Title: Protein KTI12 homolog (CELE_Y57G11C.43), Caenorhabditis elegans

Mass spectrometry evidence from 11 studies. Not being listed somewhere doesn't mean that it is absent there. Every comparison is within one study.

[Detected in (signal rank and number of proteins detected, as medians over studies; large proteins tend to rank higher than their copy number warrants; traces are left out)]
* whole animal	#2500 of 4700 (2 studies, 2400 to 2600)
* whole organism	#2900 of 5300 (1 study)
* young adult	#3000 of 5200 (2 studies, 2900 to 3000)
* whole body	#3100 of 5100 (4 studies, 2500 to 3600)

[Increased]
* day 6 vs day 0, wild type, in insoluble protein aggregates from Caenorhabditis elegans: 1.6x (n=3)

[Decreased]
* added Sip1 vs no added chaperone, in insoluble fraction of lysate from non-synchronized hsp-17 deletion Caenorhabditis elegans heated at 37 °C: 1.7x (n=4)
* day 5 vs day 1 of adulthood, wild type, in whole adult C. elegans worms: 5.5x (n=4)
* day 15 vs day 1 of adulthood, wild type, in whole adult C. elegans worms: 2.3x (n=4)